Haloferax volcanii ParA domain protein (parA2)

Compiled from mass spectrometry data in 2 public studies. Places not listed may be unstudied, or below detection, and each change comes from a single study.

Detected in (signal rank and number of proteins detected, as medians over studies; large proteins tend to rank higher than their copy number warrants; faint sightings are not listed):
- cultured cells | rank 550 of 2200 (1 study)

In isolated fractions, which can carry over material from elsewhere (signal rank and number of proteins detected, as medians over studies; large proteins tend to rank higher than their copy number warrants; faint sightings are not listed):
- cultured cells, soluble fraction | rank 330 of 2200 (1 study)
- cultured cells, membranes | rank 460 of 2200 (1 study)